Mus musculus Ahi1 – Jouberin [Q8K3E5]

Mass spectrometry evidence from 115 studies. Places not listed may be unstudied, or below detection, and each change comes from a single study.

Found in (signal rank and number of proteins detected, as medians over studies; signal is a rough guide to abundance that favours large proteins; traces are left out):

thalamus	no. 690 of 8800 (1 study)
hypothalamus	no. 850 of 3900 (9 studies, middle half 590 to 1200)
suprachiasmatic nucleus	no. 540 of 1500 (1 study)
MIN6 cells	no. 1400 of 8300 (1 study)
midbrain	no. 1100 of 5100 (1 study)
striatum	no. 1600 of 6100 (6 studies, 870 to 2600)
medial forebrain bundle	no. 810 of 1500 (1 study)
ventral tegmental area	no. 1300 of 3200 (1 study)
brainstem	no. 1600 of 5000 (2 studies)
brain	no. 1900 of 6000 (29 studies, middle half 1400 to 2500)
ventral mesencephalon	no. 1000 of 1500 (1 study)
NSC-34 cells	no. 2100 of 6300 (1 study)
circle of Willis	no. 1900 of 4000 (1 study)
frontal cortex	no. 2200 of 5400 (2 studies, 2000 to 2300)
forebrain excitatory neurons	no. 2100 of 4700 (1 study)
spinal cord	no. 1900 of 3400 (4 studies, 380 to 3000)
primary neurons	no. 3200 of 9200 (1 study)
hippocampus	no. 2700 of 5900 (14 studies, middle half 1900 to 3800)
cerebral cortex	no. 2900 of 6900 (4 studies, 2600 to 3500)
cortical neurons	no. 3200 of 7700 (2 studies, 2000 to 4300)
prefrontal cortex	no. 2600 of 5100 (1 study)
kidney	no. 3500 of 8200 (3 studies, 760 to 3600)
forebrain	no. 3500 of 7600 (1 study)
astrocytes	no. 3400 of 6800 (2 studies, 2700 to 4100)
neural retina	no. 3300 of 6200 (2 studies, 3100 to 3400)
retina	no. 3000 of 4800 (7 studies, 680 to 3700)
inhibitory forebrain neurons	no. 2600 of 3800 (1 study)
pancreatic islets	no. 4200 of 8500 (2 studies, 3400 to 5000)
cerebellum	no. 3600 of 6300 (2 studies, 3200 to 4000)
Neuro-2a cells	no. 4200 of 7200 (2 studies, 3100 to 5300)
nucleus accumbens	no. 3600 of 5400 (1 study)
lung fibroblasts	no. 4200 of 7100 (1 study)
hippocampal neurons	no. 4300 of 7300 (2 studies, 4300 to 4400)
blood progenitor cells	no. 5000 of 8300 (1 study)
MH22a cells	no. 4400 of 6300 (1 study)
CD8+ T cells	no. 4900 of 7700 (1 study)
testis	no. 6000 of 9500 (2 studies, 5800 to 6300)
glomeruli	no. 6600 of 9700 (1 study)

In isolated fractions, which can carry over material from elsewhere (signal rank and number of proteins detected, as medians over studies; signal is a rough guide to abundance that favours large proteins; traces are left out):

spinal cord, insoluble fraction	no. 860 of 3800 (1 study)
hippocampus, cytosol	no. 1800 of 7800 (1 study)
cerebral cortex, cytosol	no. 2100 of 8200 (1 study)

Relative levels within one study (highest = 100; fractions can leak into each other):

brain 100, kidney 21, liver 20
brain 100, liver 23, kidney 21
dorsal spinal cord 100, dorsal root ganglion 16
tectum 100, striatum 95, septum 90, hippocampus 29, down to cerebellum 12

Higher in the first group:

FOXK1 overexpression vs empty vector, both activated with CD3/CD28 for 48 h, in primary CD4+ T cells from mice transduced with a Foxk1 vector vs primary CD4+ T cells from mice transduced with an empty vector: 5.1× (n=4)
CD3/CD28 stimulation for 48 h vs not stimulated, Foxk1 knockout, in CD8+ T cells from wild-type mice: quantified only in KO 48 h (n=4)

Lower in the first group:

4 weeks vs 1 week of age, in brain of C57BL/6J mice: 2.2× (n=9)
4 weeks vs 1 week of age, in kidney of C57BL/6J mice: 2.2× (n=10)
round spermatids vs late diplotene spermatocytes, in sorted male germ cells from mouse testis: 3× (n=3)
early pachytene vs zygotene spermatocytes, in sorted male germ cells from mouse testis: 7.5× (n=3)
pathogenic Th2 (TSLP + anti-GITR) vs classical Th2 polarisation, in HDAC1 knockout cells, in in vitro polarised CD4+ T cells from spleen and lymph nodes of mice: 1.4× (n=4)

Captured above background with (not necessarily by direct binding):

wild-type bait pull-down vs control pull-down, in affinity pull-downs from cultured mouse cells: quantified only in wild-type bait (n=3)
PSD95-TurboID in stratum oriens vs control TurboID, in biotinylated proteins captured from hippocampal CA1 of mice: 2.6× (n=4)
PSD95-TurboID in stratum radiatum vs control TurboID, in biotinylated proteins captured from hippocampal CA1 of mice: 2.9× (n=4)

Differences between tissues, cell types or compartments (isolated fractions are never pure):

cerebellum vs frontal cortex, in Mus musculus: 1.8× lower (n=8)
dorsal spinal cord vs dorsal root ganglia, in Mus musculus: 6.3× higher (n=6)
kidney vs brain, in Mus musculus: 4.9× lower (n=2)
kidney vs brain, in Mus musculus: 4.8× lower (n=2)
liver vs brain, in Mus musculus: 4.9× lower (n=2)
liver vs brain, in Mus musculus: 4.3× lower (n=2)

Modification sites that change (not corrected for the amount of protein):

S974 phosphorylation (Q8K3E5): EPO vs untreated, wild-type JAK2, in mouse Ba/F3 pro-B cells expressing JAK2: 2.4× higher (n=4)
S974 phosphorylation (Q8K3E5): ruxolitinib and EPO vs EPO alone, wild-type JAK2, in mouse Ba/F3 pro-B cells expressing JAK2: 6.4× lower (n=4)
S974 phosphorylation (Q8K3E5): HBSS starvation (1 h) vs fed DMEM, in ULK1-re-expressing cells, in ULK1/ULK2 double knockout mouse embryonic fibroblasts: 1.5× higher (n=5)
S974 phosphorylation (Q8K3E5): 32 °C vs 37 °C, both in 350 mOsm/l medium, in quiescent primary lung fibroblasts from mice, grown to confluence in culture: 1.4× lower (n=2)
T122 phosphorylation (Q8K3E5): TrkC D240A;D242A knock-in vs wild type, in cortex of 4-6 week-old mice: 1.4× lower (n=4)
T5 phosphorylation (Q8K3E5): etoposide (0.5 µM, 4 h) vs untreated, in mouse embryonic stem cells grown in SILAC medium: 1.8× lower (n=2)
T978 phosphorylation (Q8K3E5): EPO vs untreated, wild-type JAK2, in mouse Ba/F3 pro-B cells expressing JAK2: 3.6× higher (n=4)
T978 phosphorylation (Q8K3E5): ruxolitinib and EPO vs EPO alone, wild-type JAK2, in mouse Ba/F3 pro-B cells expressing JAK2: quantified only in WT EPO (n=4)